Drosophila melanogaster Dmel\CG12159 (Uncharacterized protein, isoform A)

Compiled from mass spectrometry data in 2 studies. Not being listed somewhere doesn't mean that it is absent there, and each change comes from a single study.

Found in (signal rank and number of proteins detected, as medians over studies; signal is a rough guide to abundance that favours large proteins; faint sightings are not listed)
• S2R+ cells  #2400 of 4200 (1 study)
• prepupa  #3800 of 6900 (1 study)

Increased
• Lsp2 knockdown vs control [Drosophila melanogaster prepupae]: 3.1-fold (n=6)